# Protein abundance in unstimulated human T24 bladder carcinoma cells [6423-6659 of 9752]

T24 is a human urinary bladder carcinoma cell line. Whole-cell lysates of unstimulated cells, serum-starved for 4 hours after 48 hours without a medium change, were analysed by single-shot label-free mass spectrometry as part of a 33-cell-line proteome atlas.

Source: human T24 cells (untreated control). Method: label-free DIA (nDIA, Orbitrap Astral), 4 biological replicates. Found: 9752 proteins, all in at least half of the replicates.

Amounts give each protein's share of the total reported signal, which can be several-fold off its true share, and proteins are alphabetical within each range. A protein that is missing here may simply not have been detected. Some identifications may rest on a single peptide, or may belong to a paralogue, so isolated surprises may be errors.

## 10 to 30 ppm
  ABLIM3 Actin-binding LIM protein 3 [O94929]
  ACAD10 Acyl-CoA dehydrogenase family member 10 [Q6JQN1]
  ACOX3 Peroxisomal acyl-coenzyme A oxidase 3 [O15254]
  ACP6 Lysophosphatidic acid phosphatase type 6 [Q9NPH0]
  ANKRD13D Ankyrin repeat domain-containing protein 13D [Q6ZTN6]
  APEX2 DNA-(apurinic or apyrimidinic site) endonuclease 2 [Q9UBZ4]
  APH1A Gamma-secretase subunit APH-1A [Q96BI3]
  ARHGAP26 Rho GTPase-activating protein 26 [Q9UNA1]
  ARMH3 Armadillo-like helical domain-containing protein 3 [Q5T2E6]
  ASB1 Ankyrin repeat and SOCS box protein 1 [Q9Y576]
  BMP2K BMP-2-inducible protein kinase [Q9NSY1]
  CALHM5 Calcium homeostasis modulator protein 5 [Q8N5C1]
  CBX6 Chromobox protein homolog 6 [O95503]
  CCDC91 Coiled-coil domain-containing protein 91 [Q7Z6B0]
  CMTM3 CKLF-like MARVEL transmembrane domain-containing protein 3 [Q96MX0]
  CPNE8 Copine-8 [Q86YQ8]
  CROT Peroxisomal carnitine O-octanoyltransferase [Q9UKG9]
  CRTC2 CREB-regulated transcription coactivator 2 [Q53ET0]
  CYB5R4 Cytochrome b5 reductase 4 [Q7L1T6]
  CYLD Ubiquitin carboxyl-terminal hydrolase CYLD [Q9NQC7]
  DCUN1D3 DCN1-like protein 3 [Q8IWE4]
  DEDD Death effector domain-containing protein [O75618]
  DMXL2 DmX-like protein 2 [Q8TDJ6]
  DNAJC1 DnaJ homolog subfamily C member 1 [Q96KC8]
  DNMT3A DNA (cytosine-5)-methyltransferase 3A [Q9Y6K1]
  ERO1B ERO1-like protein beta [Q86YB8]
  FAM111B Serine protease FAM111B [Q6SJ93]
  FAM186A Protein FAM186A [A6NE01]
  FBXL4 F-box/LRR-repeat protein 4 [Q9UKA2]
  FBXW9 F-box/WD repeat-containing protein 9 [Q5XUX1]
  FGD1 FYVE, RhoGEF and PH domain-containing protein 1 [P98174]
  FKBP7 Peptidyl-prolyl cis-trans isomerase FKBP7 [Q9Y680]
  FSAF1 40S small subunit processome assembly factor 1 [Q8NDD1]
  GDPGP1 GDP-D-glucose phosphorylase 1 [Q6ZNW5]
  GPATCH3 G patch domain-containing protein 3 [Q96I76]
  GPR39 G-protein coupled receptor 39 [O43194]
  GRAMD2B GRAM domain-containing protein 2B [Q96HH9]
  GTPBP8 GTP-binding protein 8 [Q8N3Z3]
  HOXC8 Homeobox protein Hox-C8 [P31273]
  IFRD2 Interferon-related developmental regulator 2 [Q12894]
  IFT88 Intraflagellar transport protein 88 homolog [Q13099]
  IMPA2 Inositol monophosphatase 2 [O14732]
  ISCA1 Iron-sulfur cluster assembly 1 homolog, mitochondrial [Q9BUE6]
  KATNAL1 Katanin p60 ATPase-containing subunit A-like 1 [Q9BW62]
  KHDC4 KH homology domain-containing protein 4 [Q7Z7F0]
  KIFC3 Kinesin-like protein KIFC3 [Q9BVG8]
  KLHL22 Kelch-like protein 22 [Q53GT1]
  KRT9 Keratin, type I cytoskeletal 9 [P35527]
  LENG1 Leukocyte receptor cluster member 1 [Q96BZ8]
  LONP2 Lon protease homolog 2, peroxisomal [Q86WA8]
  LRRN4 Leucine-rich repeat neuronal protein 4 [Q8WUT4]
  MAN2A2 Alpha-mannosidase 2x [P49641]
  MBTD1 MBT domain-containing protein 1 [Q05BQ5]
  MED28 Mediator of RNA polymerase II transcription subunit 28 [Q9H204]
  MED9 Mediator of RNA polymerase II transcription subunit 9 [Q9NWA0]
  MGAT4B Alpha-1,3-mannosyl-glycoprotein 4-beta-N-acetylglucosaminyltransferase B [Q9UQ53]
  MPC1 Mitochondrial pyruvate carrier 1 [Q9Y5U8]
  MTFMT Methionyl-tRNA formyltransferase, mitochondrial [Q96DP5]
  MUS81 Structure-specific endonuclease subunit MUS81 [Q96NY9]
  MUTYH Adenine DNA glycosylase [Q9UIF7]
  NBEA Neurobeachin [Q8NFP9]
  NID1 Nidogen-1 [P14543]
  NME4 Nucleoside diphosphate kinase, mitochondrial [O00746]
  NOL12 Nucleolar protein 12 [Q9UGY1]
  NPRL3 GATOR1 complex protein NPRL3 [Q12980]
  PHF21A PHD finger protein 21A [Q96BD5]
  PHLDA1 Pleckstrin homology-like domain family A member 1 [Q8WV24]
  PIBF1 Progesterone-induced-blocking factor 1 [Q8WXW3]
  PIK3CB Phosphatidylinositol 4,5-bisphosphate 3-kinase catalytic subunit beta isoform [P42338]
  PLAAT3 Phospholipase A and acyltransferase 3 [P53816]
  PLAU Urokinase-type plasminogen activator [P00749]
  PLPP1 Phospholipid phosphatase 1 [O14494]
  POLD4 DNA polymerase delta subunit 4 [Q9HCU8]
  POP5 Ribonuclease P/MRP protein subunit POP5 [Q969H6]
  PPDPF Pancreatic progenitor cell differentiation and proliferation factor [Q9H3Y8]
  PPP2R5B Serine/threonine-protein phosphatase 2A 56 kDa regulatory subunit beta isoform [Q15173]
  PROSER3 Proline and serine-rich protein 3 [Q2NL68]
  PSEN1 Presenilin-1 [P49768]
  PTCD1 Pentatricopeptide repeat-containing protein 1, mitochondrial [O75127]
  PTTG1 Securin [O95997]
  PYROXD1 Pyridine nucleotide-disulfide oxidoreductase domain-containing protein 1 [Q8WU10]
  QSER1 Glutamine and serine-rich protein 1 [Q2KHR3]
  RAB11A Ras-related protein Rab-11A [P62491]
  RAB3IP Rab-3A-interacting protein [Q96QF0]
  RAMACL RNA guanine-N7 methyltransferase-activating subunit-like protein [A0A3B3IU46]
  RBM18 Probable RNA-binding protein 18 [Q96H35]
  RILPL2 RILP-like protein 2 [Q969X0]
  SAP30 Histone deacetylase complex subunit SAP30 [O75446]
  SAT2 Thialysine N-epsilon-acetyltransferase [Q96F10]
  SBF2 Myotubularin-related protein 13 [Q86WG5]
  SEC14L1 SEC14-like protein 1 [Q92503]
  SECISBP2L Selenocysteine insertion sequence-binding protein 2-like [Q93073]
  SENP1 Sentrin-specific protease 1 [Q9P0U3]
  SH2B1 SH2B adapter protein 1 [Q9NRF2]
  SHANK2 SH3 and multiple ankyrin repeat domains protein 2 [Q9UPX8]
  SIK3 Serine/threonine-protein kinase SIK3 [Q9Y2K2]
  SIKE1 Suppressor of IKBKE 1 [Q9BRV8]
  SIRT6 NAD-dependent protein deacylase sirtuin-6 [Q8N6T7]
  SIX4 Homeobox protein SIX4 [Q9UIU6]
  SLC25A36 Solute carrier family 25 member 36 [Q96CQ1]
  SLIT2 Slit homolog 2 protein [O94813]
  SORBS1 Sorbin and SH3 domain-containing protein 1 [Q9BX66]
  SPATA33 Spermatogenesis-associated protein 33 [Q96N06]
  STX18 Syntaxin-18 [Q9P2W9]
  TRAPPC2/TRAPPC2B Trafficking protein particle complex subunit 2 [P0DI81]
  TRAPPC9 Trafficking protein particle complex subunit 9 [Q96Q05]
  TREX1 Three-prime repair exonuclease 1 [Q9NSU2]
  UBR3 E3 ubiquitin-protein ligase UBR3 [Q6ZT12]
  UBTD2 Ubiquitin domain-containing protein 2 [Q8WUN7]
  UIMC1 BRCA1-A complex subunit RAP80 [Q96RL1]
  UPRT Uracil phosphoribosyltransferase homolog [Q96BW1]
  USP22 Ubiquitin carboxyl-terminal hydrolase 22 [Q9UPT9]
  WRAP53 Telomerase Cajal body protein 1 [Q9BUR4]
  YIPF1 Protein YIPF1 [Q9Y548]
  ZCCHC9 Zinc finger CCHC domain-containing protein 9 [Q8N567]
  ZFHX4 Zinc finger homeobox protein 4 [Q86UP3]
  ZMYND11 Zinc finger MYND domain-containing protein 11 [Q15326]
  ZNF768 Zinc finger protein 768 [Q9H5H4]

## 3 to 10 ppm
  ACTR8 Actin-related protein 8 [Q9H981]
  ADAM15 Disintegrin and metalloproteinase domain-containing protein 15 [Q13444]
  ADCY6 Adenylate cyclase type 6 [O43306]
  AFTPH Aftiphilin [Q6ULP2]
  ARHGAP10 Rho GTPase-activating protein 10 [A1A4S6]
  ARID4A AT-rich interactive domain-containing protein 4A [P29374]
  BBS7 BBSome complex member BBS7 [Q8IWZ6]
  BEND3 BEN domain-containing protein 3 [Q5T5X7]
  BLM RecQ-like DNA helicase BLM [P54132]
  BTN2A1 Butyrophilin subfamily 2 member A1 [Q7KYR7]
  C11orf52 Uncharacterized protein C11orf52 [Q96A22]
  CASP9 Caspase-9 [P55211]
  CD274 Programmed cell death 1 ligand 1 [Q9NZQ7]
  CENPN Centromere protein N [Q96H22]
  CENPX Centromere protein X [A8MT69]
  CFAP36 Cilia- and flagella-associated protein 36 [Q96G28]
  CHAC2 Glutathione-specific gamma-glutamylcyclotransferase 2 [Q8WUX2]
  CHEK2 Serine/threonine-protein kinase Chk2 [O96017]
  CNOT6L CCR4-NOT transcription complex subunit 6-like [Q96LI5]
  DAXX Death domain-associated protein 6 [Q9UER7]
  DDX59 Probable ATP-dependent RNA helicase DDX59 [Q5T1V6]
  DNA2 DNA replication ATP-dependent helicase/nuclease DNA2 [P51530]
  DNAJC5 DnaJ homolog subfamily C member 5 [Q9H3Z4]
  DPF3 Zinc finger protein DPF3 [Q92784]
  DYRK1A Dual specificity tyrosine-phosphorylation-regulated kinase 1A [Q13627]
  ENGASE Cytosolic endo-beta-N-acetylglucosaminidase [Q8NFI3]
  EPC2 Enhancer of polycomb homolog 2 [Q52LR7]
  ESCO2 N-acetyltransferase ESCO2 [Q56NI9]
  EVI5L EVI5-like protein [Q96CN4]
  FAM174B Membrane protein FAM174B [Q3ZCQ3]
  FARP2 FERM, ARHGEF and pleckstrin domain-containing protein 2 [O94887]
  FBLN1 Fibulin-1 [P23142]
  FBXO42 F-box only protein 42 [Q6P3S6]
  FCHSD2 F-BAR and double SH3 domains protein 2 [O94868]
  G6PC3 Glucose-6-phosphatase 3 [Q9BUM1]
  GLCCI1 Glucocorticoid-induced transcript 1 protein [Q86VQ1]
  GMEB1 Glucocorticoid modulatory element-binding protein 1 [Q9Y692]
  GPATCH1 G patch domain-containing protein 1 [Q9BRR8]
  GPN2 GPN-loop GTPase 2 [Q9H9Y4]
  GRB10 Growth factor receptor-bound protein 10 [Q13322]
  HAUS3 HAUS augmin-like complex subunit 3 [Q68CZ6]
  HAUS8 HAUS augmin-like complex subunit 8 [Q9BT25]
  HMGN5 High mobility group nucleosome-binding domain-containing protein 5 [P82970]
  HOXC10 Homeobox protein Hox-C10 [Q9NYD6]
  HSP90AB4P Putative heat shock protein HSP 90-beta 4 [Q58FF6]
  ICAM2 Intercellular adhesion molecule 2 [P13598]
  ICE2 Little elongation complex subunit 2 [Q659A1]
  IFT122 Intraflagellar transport protein 122 homolog [Q9HBG6]
  IFT172 Intraflagellar transport protein 172 homolog [Q9UG01]
  IFT81 Intraflagellar transport protein 81 homolog [Q8WYA0]
  ING3 Inhibitor of growth protein 3 [Q9NXR8]
  INPP4B Inositol polyphosphate 4-phosphatase type II [O15327]
  IRS2 Insulin receptor substrate 2 [Q9Y4H2]
  ITFG2 KICSTOR complex protein ITFG2 [Q969R8]
  JMJD7 Bifunctional peptidase and (3S)-lysyl hydroxylase JMJD7 [P0C870]
  KANSL1 KAT8 regulatory NSL complex subunit 1 [Q7Z3B3]
  KDM1B Lysine-specific histone demethylase 2 [Q8NB78]
  KIAA0930 Uncharacterized protein KIAA0930 [Q6ICG6]
  KLC3 Kinesin light chain 3 [Q6P597]
  KXD1 KxDL motif-containing protein 1 [Q9BQD3]
  LLGL2 LLGL scribble cell polarity complex component 2 [Q6P1M3]
  LRP10 Low-density lipoprotein receptor-related protein 10 [Q7Z4F1]
  LRR1 Leucine-rich repeat protein 1 [Q96L50]
  MANBAL Protein MANBAL [Q9NQG1]
  MIEF1 Mitochondrial dynamics protein MIEF1 [Q9NQG6]
  MOB3C MOB kinase activator 3C [Q70IA8]
  MSANTD2 Myb/SANT-like DNA-binding domain-containing protein 2 [Q6P1R3]
  MTO1 5-taurinomethyluridine-[tRNA] synthase subunit MTO1, mitochondrial [Q9Y2Z2]
  NAGLU Alpha-N-acetylglucosaminidase [P54802]
  NCKAP5L Nck-associated protein 5-like [Q9HCH0]
  NDUFAF6 NADH dehydrogenase (ubiquinone) complex I, assembly factor 6 [Q330K2]
  NME6 Nucleoside diphosphate kinase 6 [O75414]
  NPAT Protein NPAT [Q14207]
  NTHL1 Endonuclease III-like protein 1 [P78549]
  PCDH7 Protocadherin-7 [O60245]
  PEG10 Retrotransposon-derived protein PEG10 [Q86TG7]
  PHLDA2 Pleckstrin homology-like domain family A member 2 [Q53GA4]
  POGK Pogo transposable element with KRAB domain [Q9P215]
  PREPL Prolyl endopeptidase-like [Q4J6C6]
  PRXL2C Peroxiredoxin-like 2C [Q7RTV5]
  PTPRS Receptor-type tyrosine-protein phosphatase S [Q13332]
  PXDN Peroxidasin homolog [Q92626]
  RAB31 Ras-related protein Rab-31 [Q13636]
  REEP6 Receptor expression-enhancing protein 6 [Q96HR9]
  RIOK1 Serine/threonine-protein kinase RIO1 [Q9BRS2]
  RRAGA Ras-related GTP-binding protein A [Q7L523]
  RSBN1 Lysine-specific demethylase 9 [Q5VWQ0]
  SAMD9L Sterile alpha motif domain-containing protein 9-like [Q8IVG5]
  SASH1 SAM and SH3 domain-containing protein 1 [O94885]
  SEC11C Signal peptidase complex catalytic subunit SEC11C [Q9BY50]
  SECISBP2 Selenocysteine insertion sequence-binding protein 2 [Q96T21]
  SETMAR Histone-lysine N-methyltransferase SETMAR [Q53H47]
  SIAE Sialate O-acetylesterase [Q9HAT2]
  SIRPB1 Signal-regulatory protein beta-1 [O00241]
  SLC39A1 Zinc transporter ZIP1 [Q9NY26]
  SLC5A6 Sodium-dependent multivitamin transporter [Q9Y289]
  SNX30 Sorting nexin-30 [Q5VWJ9]
  SPINDOC Spindlin interactor and repressor of chromatin-binding protein [Q9BUA3]
  SRGAP3 SLIT-ROBO Rho GTPase-activating protein 3 [O43295]
  SSH1 Protein phosphatase Slingshot homolog 1 [Q8WYL5]
  STIM2 Stromal interaction molecule 2 [Q9P246]
  STX3 Syntaxin-3 [Q13277]
  SUV39H1 Histone-lysine N-methyltransferase SUV39H1 [O43463]
  TAF3 Transcription initiation factor TFIID subunit 3 [Q5VWG9]
  TASOR2 Protein TASOR 2 [Q5VWN6]
  TAX1BP1 Tax1-binding protein 1 [Q86VP1]
  TCEA3 Transcription elongation factor A protein 3 [O75764]
  THTPA Thiamine-triphosphatase [Q9BU02]
  TIFA TRAF-interacting protein with FHA domain-containing protein A [Q96CG3]
  TMEM40 Transmembrane protein 40 [Q8WWA1]
  TMEM59 Transmembrane protein 59 [Q9BXS4]
  TSPAN8 Tetraspanin-8 [P19075]
  TUFT1 Tuftelin [Q9NNX1]
  USP36 Ubiquitin carboxyl-terminal hydrolase 36 [Q9P275]
  VHL von Hippel-Lindau disease tumor suppressor [P40337]
  VMA22 Vacuolar ATPase assembly protein VMA22 [Q96NT0]
  ZBTB33 Transcriptional regulator Kaiso [Q86T24]
  ZMYM1 Zinc finger MYM-type protein 1 [Q5SVZ6]
  ZNF414 Zinc finger protein 414 [Q96IQ9]